**Small molecules in conditioned medium of attached human MDA-MB-453 breast cancer cells, negative ion mode**

MDA-MB-453 is a human breast cancer line, used in this study as a model of triple-negative disease. Here the cells were grown as ordinary attached cultures in DMEM with 10% fetal bovine serum and given DMSO vehicle for 48 hours without a medium change. The spent medium was then profiled by reversed-phase LC-MS in negative ion mode, so the list reflects both the original medium and serum and what the cells took up or released.

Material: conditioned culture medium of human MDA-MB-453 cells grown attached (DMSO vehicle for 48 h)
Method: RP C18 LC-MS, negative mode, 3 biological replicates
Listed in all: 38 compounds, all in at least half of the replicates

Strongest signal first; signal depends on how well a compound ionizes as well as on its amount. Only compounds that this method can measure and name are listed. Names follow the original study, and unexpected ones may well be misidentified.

5-Oxoproline; Lactic acid; Phosphate; 5,6-Dihydrothymine; Succinic acid; Ribose; Uric acid; Maltose; Pyruvic acid; gamma-Glutamylcysteine; 6-Phosphogluconic acid; N-Acetylornithine; FMN.
Dimethylglycine; GMP; N-Acetylneuraminic acid; gamma-Glutamylglutamine; Inosine; 2-Phosphoglyceric acid or 3-Phosphoglyceric acid; 4-Pyridoxic acid; S-Glutathionylcysteine; Cystathionine; Fumaric acid; gamma-Glutamyl-gamma-aminobutyric acid; AMP; Citric acid.
Butyric acid; 2-Hydroxyglutaric acid or Citramalic acid; 2-Oxoglutaramic acid; Malic acid; Indole; 2-Oxoglutaric acid; Valeric acid; Pyridoxamine 5'-phosphate; Phosphocreatine; Guanosine; S-Adenosylhomocysteine; Indole-3-acetaldehyde.

5-Oxoproline, which forms when glutamine cyclizes in warm medium, sits near the top alongside lactate, the main glycolytic end product that cultured cancer cells export, and inorganic phosphate from the medium. Compounds ionize with very different efficiency, so peak areas are not a reliable guide to relative concentrations between compounds. Several names are database matches on mass and may stand for isomers.